**OPY1 Pleckstrin homology domain protein OPY1 in Saccharomyces cerevisiae [P38271]**

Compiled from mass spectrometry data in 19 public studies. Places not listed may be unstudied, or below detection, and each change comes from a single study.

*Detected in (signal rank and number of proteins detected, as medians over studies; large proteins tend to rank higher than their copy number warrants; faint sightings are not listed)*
cultured cells	#2100 of 3700 (14 studies, middle half 1700 to 2400)

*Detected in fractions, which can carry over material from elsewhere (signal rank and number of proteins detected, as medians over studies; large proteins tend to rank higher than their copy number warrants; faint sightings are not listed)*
cultured cells, soluble fraction	#570 of 2700 (1 study)
cultured cells, insoluble fraction	#770 of 2800 (1 study)

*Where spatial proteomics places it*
cytosol	yeast cells

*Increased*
ethanol vs glucose as carbon source, wild type [Saccharomyces cerevisiae cells]: quantified only in WT ethanol (n=4)

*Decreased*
glycerol-evolved clones vs parental strain, grown in the glycerol evolution medium [diploid wine yeast Saccharomyces cerevisiae cultures grown in the glycerol evolution medium (glycerol, phenylalanine, threonine)]: 2.2× (n=3)

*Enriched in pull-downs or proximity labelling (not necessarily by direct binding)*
UV-crosslinked photoreactive cholesterol pull-down vs non-crosslinked control [cytosol fraction of Saccharomyces cerevisiae enriched for sterol-binding proteins, captured with photoreactive clickable cholesterol]: 3.3× (n=4)